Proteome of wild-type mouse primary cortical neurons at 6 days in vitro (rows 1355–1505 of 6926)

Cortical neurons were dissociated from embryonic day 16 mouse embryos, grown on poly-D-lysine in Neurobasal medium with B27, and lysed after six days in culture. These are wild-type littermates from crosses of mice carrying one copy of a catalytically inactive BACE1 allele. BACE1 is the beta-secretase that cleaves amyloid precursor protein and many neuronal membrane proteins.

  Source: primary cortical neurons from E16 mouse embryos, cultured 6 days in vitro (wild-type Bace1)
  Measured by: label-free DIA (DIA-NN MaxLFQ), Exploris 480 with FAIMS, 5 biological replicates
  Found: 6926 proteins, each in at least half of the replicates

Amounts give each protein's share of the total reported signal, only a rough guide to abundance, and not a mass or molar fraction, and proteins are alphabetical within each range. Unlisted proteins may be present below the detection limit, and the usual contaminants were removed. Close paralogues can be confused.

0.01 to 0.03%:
{"Gene name": "Afdn", "Protein name": "Afadin"}
{"Gene name": "Agl", "Protein name": "Glycogen debranching enzyme"}
{"Gene name": "Aimp2", "Protein name": "Aminoacyl tRNA synthase complex-interacting multifunctional protein 2"}
{"Gene name": "Aip", "Protein name": "AH receptor-interacting protein"}
{"Gene name": "Aldh18a1", "Protein name": "Delta-1-pyrroline-5-carboxylate synthase"}
{"Gene name": "Apba1", "Protein name": "Amyloid-beta A4 precursor protein-binding family A member 1"}
{"Gene name": "Asah1", "Protein name": "Acid ceramidase"}
{"Gene name": "Atic", "Protein name": "Bifunctional purine biosynthesis protein ATIC"}
{"Gene name": "Bace1", "Protein name": "Beta-secretase 1"}
{"Gene name": "Chmp1a", "Protein name": "Charged multivesicular body protein 1a"}
{"Gene name": "Cirbp", "Protein name": "Cold-inducible RNA-binding protein"}
{"Gene name": "Cope", "Protein name": "Coatomer subunit epsilon"}
{"Gene name": "Ctnnd2", "Protein name": "Catenin delta-2"}
{"Gene name": "Dnajc6", "Protein name": "Auxilin"}
{"Gene name": "Dnajc8", "Protein name": "DnaJ homolog subfamily C member 8"}
{"Gene name": "Dyrk1a", "Protein name": "Dual specificity tyrosine-phosphorylation-regulated kinase 1A"}
{"Gene name": "Ehd1", "Protein name": "EH domain-containing protein 1"}
{"Gene name": "Emc2", "Protein name": "ER membrane protein complex subunit 2"}
{"Gene name": "Emc8", "Protein name": "ER membrane protein complex subunit 8"}
{"Gene name": "Enah", "Protein name": "Protein enabled homolog"}
{"Gene name": "Etfdh", "Protein name": "Electron transfer flavoprotein-ubiquinone oxidoreductase, mitochondrial"}
{"Gene name": "Fsd1", "Protein name": "Fibronectin type III and SPRY domain-containing protein 1"}
{"Gene name": "Gba1", "Protein name": "Lysosomal acid glucosylceramidase"}
{"Gene name": "Gdap1", "Protein name": "Ganglioside-induced differentiation-associated protein 1"}
{"Gene name": "Gns", "Protein name": "N-acetylglucosamine-6-sulfatase"}
{"Gene name": "Gpt2", "Protein name": "Alanine aminotransferase 2"}
{"Gene name": "Grn", "Protein name": "Progranulin"}
{"Gene name": "Gucy1a1", "Protein name": "Guanylate cyclase soluble subunit alpha-1"}
{"Gene name": "H2bc26/H2bu2", "Protein name": "Histone H2B type 3-B"}
{"Gene name": "Hid1", "Protein name": "Protein HID1"}
{"Gene name": "Hsd17b10", "Protein name": "3-hydroxyacyl-CoA dehydrogenase type-2"}
{"Gene name": "Irf2bpl", "Protein name": "Probable E3 ubiquitin-protein ligase IRF2BPL"}
{"Gene name": "Isoc1", "Protein name": "Isochorismatase domain-containing protein 1"}
{"Gene name": "Map2k3/Map2k6", "Protein name": "Dual specificity mitogen-activated protein kinase kinase 3"}
{"Gene name": "Mesd", "Protein name": "LRP chaperone MESD"}
{"Gene name": "Mpc2", "Protein name": "Mitochondrial pyruvate carrier 2"}
{"Gene name": "Mtnd4", "Protein name": "NADH-ubiquinone oxidoreductase chain 4"}
{"Gene name": "Myo18a", "Protein name": "Unconventional myosin-XVIIIa"}
{"Gene name": "Naa35", "Protein name": "N-alpha-acetyltransferase 35, NatC auxiliary subunit"}
{"Gene name": "Nae1", "Protein name": "NEDD8-activating enzyme E1 regulatory subunit"}
{"Gene name": "Nav1", "Protein name": "Neuron navigator 1"}
{"Gene name": "Nedd4l", "Protein name": "E3 ubiquitin-protein ligase NEDD4-like"}
{"Gene name": "Nfib", "Protein name": "Nuclear factor 1 B-type"}
{"Gene name": "Nfu1", "Protein name": "NFU1 iron-sulfur cluster scaffold homolog, mitochondrial"}
{"Gene name": "Nmt2", "Protein name": "Glycylpeptide N-tetradecanoyltransferase 2"}
{"Gene name": "Nsdhl", "Protein name": "Sterol-4-alpha-carboxylate 3-dehydrogenase, decarboxylating"}
{"Gene name": "Nt5dc3", "Protein name": "5'-nucleotidase domain-containing protein 3"}
{"Gene name": "Osbpl1a", "Protein name": "Oxysterol-binding protein-related protein 1"}
{"Gene name": "Oxsr1", "Protein name": "Serine/threonine-protein kinase OSR1"}
{"Gene name": "Pabpn1", "Protein name": "Polyadenylate-binding protein 2"}
{"Gene name": "Pdxdc1", "Protein name": "Pyridoxal-dependent decarboxylase domain-containing protein 1"}
{"Gene name": "Plxna4", "Protein name": "Plexin-A4"}
{"Gene name": "Ppp1r1a", "Protein name": "Protein phosphatase 1 regulatory subunit 1A"}
{"Gene name": "Ppp1r2", "Protein name": "Protein phosphatase inhibitor 2"}
{"Gene name": "Prkce", "Protein name": "Protein kinase C epsilon type"}
{"Gene name": "Prpf40a", "Protein name": "Pre-mRNA-processing factor 40 homolog A"}
{"Gene name": "Psen1/Psen2", "Protein name": "Presenilin-1"}
{"Gene name": "Pycr2", "Protein name": "Pyrroline-5-carboxylate reductase 2"}
{"Gene name": "Rap1b", "Protein name": "Ras-related protein Rap-1b"}
{"Gene name": "RO60", "Protein name": "RNA-binding protein Ro60"}
{"Gene name": "Rpl19", "Protein name": "Large ribosomal subunit protein eL19"}
{"Gene name": "RTRAF", "Protein name": "RNA transcription, translation and transport factor protein"}
{"Gene name": "Sephs1", "Protein name": "Selenide, water dikinase 1"}
{"Gene name": "Slc6a1", "Protein name": "Sodium- and chloride-dependent GABA transporter 1"}
{"Gene name": "Slc6a6", "Protein name": "Sodium- and chloride-dependent taurine transporter"}
{"Gene name": "Smap2", "Protein name": "Stromal membrane-associated protein 2"}
{"Gene name": "Smu1", "Protein name": "WD40 repeat-containing protein SMU1"}
{"Gene name": "Srgap2", "Protein name": "SLIT-ROBO Rho GTPase-activating protein 2"}
{"Gene name": "Strn4", "Protein name": "Striatin-4"}
{"Gene name": "Syn2", "Protein name": "Synapsin-2"}
{"Gene name": "Tcea1", "Protein name": "Transcription elongation factor A protein 1"}
{"Gene name": "Them4", "Protein name": "Acyl-coenzyme A thioesterase THEM4"}
{"Gene name": "Thy1", "Protein name": "Thy-1 membrane glycoprotein"}
{"Gene name": "Timm17b", "Protein name": "Mitochondrial import inner membrane translocase subunit Tim17-B"}
{"Gene name": "Tmem254", "Protein name": "Transmembrane protein 254"}
{"Gene name": "Tpd52l2", "Protein name": "Tumor protein D54"}
{"Gene name": "Trim67", "Protein name": "Tripartite motif-containing protein 67"}
{"Gene name": "Trp53i11", "Protein name": "Tumor protein p53-inducible protein 11"}
{"Gene name": "Uba5", "Protein name": "Ubiquitin-like modifier-activating enzyme 5"}
{"Gene name": "Ube2d1", "Protein name": "Ubiquitin-conjugating enzyme E2 D1"}
{"Gene name": "Ubl4a", "Protein name": "Ubiquitin-like protein 4A"}
{"Gene name": "Uchl3", "Protein name": "Ubiquitin carboxyl-terminal hydrolase isozyme L3"}
{"Gene name": "Ufd1", "Protein name": "Ubiquitin recognition factor in ER-associated degradation protein 1"}
{"Gene name": "Upf1", "Protein name": "Regulator of nonsense transcripts 1"}
{"Gene name": "Vat1l", "Protein name": "Synaptic vesicle membrane protein VAT-1 homolog-like"}
{"Gene name": "Vps28", "Protein name": "Vacuolar protein sorting-associated protein 28 homolog"}
{"Gene name": "Znf326", "Protein name": "DBIRD complex subunit ZNF326"}

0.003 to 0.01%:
{"Gene": "Aarsd1", "Protein": "Alanyl-tRNA editing protein Aarsd1"}
{"Gene": "Agfg1", "Protein": "Arf-GAP domain and FG repeat-containing protein 1"}
{"Gene": "Ap3d1", "Protein": "AP-3 complex subunit delta-1"}
{"Gene": "Apool", "Protein": "MICOS complex subunit Mic27"}
{"Gene": "Atp2b2", "Protein": "Plasma membrane calcium-transporting ATPase 2"}
{"Gene": "Atp6ap2", "Protein": "Renin receptor"}
{"Gene": "Atp9a", "Protein": "Probable phospholipid-transporting ATPase IIA"}
{"Gene": "Cadm4", "Protein": "Cell adhesion molecule 4"}
{"Gene": "Cat", "Protein": "Catalase"}
{"Gene": "Ccar1", "Protein": "Cell division cycle and apoptosis regulator protein 1"}
{"Gene": "Cfdp1", "Protein": "Craniofacial development protein 1"}
{"Gene": "Chd4", "Protein": "Chromodomain-helicase-DNA-binding protein 4"}
{"Gene": "Chp1", "Protein": "Calcineurin B homologous protein 1"}
{"Gene": "Clint1", "Protein": "Clathrin interactor 1"}
{"Gene": "Clpp", "Protein": "ATP-dependent Clp protease proteolytic subunit, mitochondrial"}
{"Gene": "Coq8b", "Protein": "Atypical kinase COQ8B, mitochondrial"}
{"Gene": "Cspg5", "Protein": "Chondroitin sulfate proteoglycan 5"}
{"Gene": "Fam3c", "Protein": "Protein FAM3C"}
{"Gene": "Fhl1", "Protein": "Four and a half LIM domains protein 1"}
{"Gene": "Flot1", "Protein": "Flotillin-1"}
{"Gene": "Fsd1l", "Protein": "FSD1-like protein"}
{"Gene": "Gart", "Protein": "Trifunctional purine biosynthetic protein adenosine-3"}
{"Gene": "Git1", "Protein": "ARF GTPase-activating protein GIT1"}
{"Gene": "Gria2", "Protein": "Glutamate receptor 2"}
{"Gene": "Guk1", "Protein": "Guanylate kinase"}
{"Gene": "Hdac2", "Protein": "Histone deacetylase 2"}
{"Gene": "Hint2", "Protein": "Adenosine 5'-monophosphoramidase HINT2"}
{"Gene": "Hspa4l", "Protein": "Heat shock 70 kDa protein 4L"}
{"Gene": "Huwe1", "Protein": "E3 ubiquitin-protein ligase HUWE1"}
{"Gene": "Ktn1", "Protein": "Kinectin"}
{"Gene": "Lin7b/Lin7c/Lin7a", "Protein": "Protein lin-7 homolog B"}
{"Gene": "Lsm6", "Protein": "U6 snRNA-associated Sm-like protein LSm6"}
{"Gene": "Luc7l", "Protein": "Putative RNA-binding protein Luc7-like 1"}
{"Gene": "Mob4", "Protein": "MOB-like protein phocein"}
{"Gene": "Mpst", "Protein": "3-mercaptopyruvate sulfurtransferase"}
{"Gene": "Naa50", "Protein": "N-alpha-acetyltransferase 50"}
{"Gene": "Ndufb10", "Protein": "NADH dehydrogenase [ubiquinone] 1 beta subcomplex subunit 10"}
{"Gene": "Ndufs5", "Protein": "NADH dehydrogenase [ubiquinone] iron-sulfur protein 5"}
{"Gene": "Opa1", "Protein": "Dynamin-like GTPase OPA1, mitochondrial"}
{"Gene": "Papss1", "Protein": "Bifunctional 3'-phosphoadenosine 5'-phosphosulfate synthase 1"}
{"Gene": "Pfas", "Protein": "Phosphoribosylformylglycinamidine synthase"}
{"Gene": "Picalm", "Protein": "Phosphatidylinositol-binding clathrin assembly protein"}
{"Gene": "Plxna1", "Protein": "Plexin-A1"}
{"Gene": "Ppih", "Protein": "Peptidyl-prolyl cis-trans isomerase H"}
{"Gene": "Ppm1e", "Protein": "Protein phosphatase 1E"}
{"Gene": "Ppp1r14c", "Protein": "Protein phosphatase 1 regulatory subunit 14C"}
{"Gene": "Preb", "Protein": "Guanine nucleotide-exchange factor SEC12"}
{"Gene": "Prepl", "Protein": "Prolyl endopeptidase-like"}
{"Gene": "Prpf6", "Protein": "Pre-mRNA-processing factor 6"}
{"Gene": "Ptpn23", "Protein": "Tyrosine-protein phosphatase non-receptor type 23"}
{"Gene": "Rpl23a", "Protein": "Large ribosomal subunit protein uL23"}
{"Gene": "Rragb/Rraga", "Protein": "Ras-related GTP-binding protein B"}
{"Gene": "Sarm1", "Protein": "NAD(+) hydrolase SARM1"}
{"Gene": "Slc30a1", "Protein": "Proton-coupled zinc antiporter SLC30A1"}
{"Gene": "Smarce1", "Protein": "SWI/SNF-related matrix-associated actin-dependent regulator of chromatin subfamily E member 1"}
{"Gene": "Snrpb2", "Protein": "U2 small nuclear ribonucleoprotein B''"}
{"Gene": "Srrm1", "Protein": "Serine/arginine repetitive matrix protein 1"}
{"Gene": "Srsf4", "Protein": "Serine/arginine-rich splicing factor 4"}
{"Gene": "Tmem30a", "Protein": "Cell cycle control protein 50A"}
{"Gene": "Vkorc1l1", "Protein": "Vitamin K epoxide reductase complex subunit 1-like protein 1"}
{"Gene": "Vps25", "Protein": "Vacuolar protein-sorting-associated protein 25"}
{"Gene": "Wdr82", "Protein": "WD repeat-containing protein 82"}
{"Gene": "Ybx3", "Protein": "Y-box-binding protein 3"}
{"Gene": "Zmynd8", "Protein": "Zinc finger, MYND-type-containing 8"}